Mus musculus Haghl – Hydroxyacylglutathione hydrolase-like protein

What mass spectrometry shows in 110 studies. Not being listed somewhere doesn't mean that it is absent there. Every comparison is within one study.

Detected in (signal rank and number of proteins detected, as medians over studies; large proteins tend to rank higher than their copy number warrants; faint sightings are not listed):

hypothalamus: rank 1700 of 6200 (6 studies, 1100 to 2400)
spinal cord: rank 1800 of 5400 (2 studies, 1700 to 1900)
lens fiber cells: rank 1200 of 2300 (1 study)
midbrain: rank 2000 of 5100 (1 study)
astrocytes: rank 2300 of 6800 (2 studies, 1900 to 2800)
hippocampal CA pyramidal cell layer: rank 1800 of 3800 (1 study)
nucleus accumbens: rank 2200 of 5400 (1 study)
peripheral nerve: rank 1800 of 2900 (1 study)
round spermatids: rank 2600 of 6100 (2 studies, 2200 to 3000)
thalamus: rank 3200 of 8800 (1 study)
hippocampus: rank 2800 of 6300 (16 studies, middle half 2300 to 3600)
brain: rank 2900 of 5800 (27 studies, middle half 2400 to 3700)
cortical neurons: rank 2800 of 5400 (3 studies, 2000 to 5300)
mast cells: rank 3100 of 6600 (1 study)
quadriceps muscle: rank 2600 of 4700 (2 studies, 2300 to 3000)
cerebral cortex: rank 3200 of 6900 (6 studies, 2400 to 5600)
gastrocnemius muscle: rank 2600 of 4300 (2 studies, 2300 to 3000)
retina: rank 3500 of 7500 (2 studies, 2000 to 4900)
striatum: rank 3300 of 6500 (4 studies, 2500 to 4700)
nucleus pulposus: rank 2600 of 4300 (1 study)
cerebellum: rank 3400 of 6600 (5 studies, 2200 to 3900)
cortico-hippocampal neurons: rank 2700 of 3800 (1 study)
hippocampal neurons: rank 3700 of 7300 (2 studies, 3000 to 4400)
prefrontal cortex: rank 3300 of 5600 (4 studies, 1900 to 3700)
testis: rank 4000 of 8400 (1 study)
cortex: rank 3300 of 5400 (2 studies, 2800 to 3700)
cultured hippocampal neurons: rank 3000 of 4400 (1 study)
primary neurons: rank 4300 of 9200 (1 study)
soleus muscle: rank 3200 of 5000 (2 studies)
liver: rank 4200 of 8500 (2 studies, 1500 to 6900)
olfactory bulb: rank 3400 of 5200 (2 studies, 2500 to 4300)
brain endothelial cells: rank 4100 of 7200 (1 study)
cortical astrocytes: rank 4000 of 6500 (1 study)
iKras PDAC cells: rank 3500 of 5100 (1 study)
sciatic nerve: rank 4000 of 6400 (3 studies, 3000 to 5000)
dorsal root ganglion: rank 5300 of 8800 (2 studies, 4900 to 5700)
MIN6 cells: rank 5100 of 8300 (1 study)
spinal cord stem cell cultures: rank 5000 of 7700 (1 study)
kidney: rank 6600 of 11000 (1 study)

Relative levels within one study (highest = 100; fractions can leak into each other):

brain 100, kidney 24, liver 21
dorsal spinal cord 100, sciatic nerve 68, dorsal root ganglion 53, paw skin 16

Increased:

splenic CD23+ B cells from mice, purified and stimulated in vitro | TLR9 ligand added vs none, in wild-type B cells stimulated with anti-IgM and anti-CD40 | 2.1× (n=4)
splenic CD23+ B cells from mice, purified and stimulated in vitro | TLR9 ligand added vs none, in Rock1 knockout B cells stimulated with anti-IgM and anti-CD40 | 1.9× (n=4)
brown adipose tissue of adult mice | germline Ucp1 knockout vs wild type | 1.5× (n=8)
C2C12 mouse myoblast cells | Zbed6 knockout vs wild type | 2.1×
primary CD4+ T cells from mice transduced with a Foxk1 vector vs primary CD4+ T cells from mice transduced with an empty vector | FOXK1 overexpression vs empty vector, both activated with CD3/CD28 for 48 h | quantified only in FOXK1 48 h (n=4)
cultured dorsal root ganglion explants of adult wild-type mice | oxaliplatin (50 uM, 48 h) vs vehicle | 1.6× (n=4)
kidney of mice with hepatocyte-specific Uox deletion and control mice | liver-specific Uox knockout vs control | 1.8× (n=6)
sciatic nerve of C57BL/6J mice | 14-week-old vs 4-week-old females | 1.7× (n=3)
sorted male germ cells from mouse testis | early pachytene vs zygotene spermatocytes | quantified only in Early pachytene (n=3)

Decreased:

cytoplasmic fraction of bone marrow cells from INR leukemic mice co-cultured with bone marrow endothelial cells | Compound 27 Elovl1 inhibitor (5 days) vs vehicle | 1.7× (n=3)
membrane fraction of bone marrow cells from INR leukemic mice co-cultured with bone marrow endothelial cells | Compound 27 Elovl1 inhibitor (7 days) vs vehicle | 1.7× (n=3)
primary CD4+ T cells from mice transduced with an empty vector | CD3/CD28 activation for 24 h vs non-stimulated, empty vector | 2.1× (n=4)
primary CD4+ T cells from mice transduced with an empty vector | CD3/CD28 activation for 48 h vs non-stimulated, empty vector | quantified only in Control unstimulated (n=4)
L3-5 dorsal root ganglia of 4-week-old female mice | spared nerve injury vs sham, 14 days after surgery | 1.5× (n=5)
mouse EPP2 pancreatic cancer cells with doxycycline-induced Cas9 | Elp3 knockout vs control, both DMSO | 3.2× (n=5)
cultured primary mouse mast cells | IL-4 vs untreated | 2.7× (n=4)
cultured primary mouse mast cells | IgE and IL-33 vs untreated | 3.7× (n=4)
cultured primary mouse mast cells | IL-4 and IL-33 vs untreated | 3.7× (n=4)
cultured primary mouse mast cells | IgE, IL-4 and IL-33 vs untreated | 4× (n=4)
sciatic nerve of 4-week-old female mice | spared nerve injury vs sham surgery, 14 days after | 1.6× (n=5)
sciatic nerve of 4-week-old male mice | spared nerve injury vs sham surgery, 14 days after | 1.7× (n=6)
sorted male germ cells from mouse testis | zygotene vs leptotene spermatocytes | quantified only in Leptotene (n=3)

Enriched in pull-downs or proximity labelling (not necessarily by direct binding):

streptavidin pull-downs of APEX2-biotinylated proteins from the striatum of adult mice with Anxa1-Cre-targeted dopamine axons | Anxa1-Cre APEX2 pull-down vs Cre-negative control, Lrrk2 G2019S vehicle | 7.1× (n=3)

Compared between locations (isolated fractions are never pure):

Mus musculus | isolated brain endothelial cells vs full brain tissue | 19× lower (n=4)
Mus musculus | dorsal spinal cord vs dorsal root ganglia | 1.8× higher (n=6)
Mus musculus | kidney vs brain | 4.3× lower (n=2)
Mus musculus | liver vs brain | 4.7× lower (n=2)